== XP_017288264.1, voltage-dependent anion-selective channel protein 2, Kryptolebias marmoratus ==

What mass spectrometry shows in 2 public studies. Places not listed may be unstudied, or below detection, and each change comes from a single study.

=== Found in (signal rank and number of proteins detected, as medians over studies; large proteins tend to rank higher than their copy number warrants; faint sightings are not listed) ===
- brain — no. 89 of 810 (1 study)
- forebrain — no. 120 of 1200 (1 study)
- liver — no. 160 of 800 (1 study)
- gonad — no. 240 of 370 (1 study)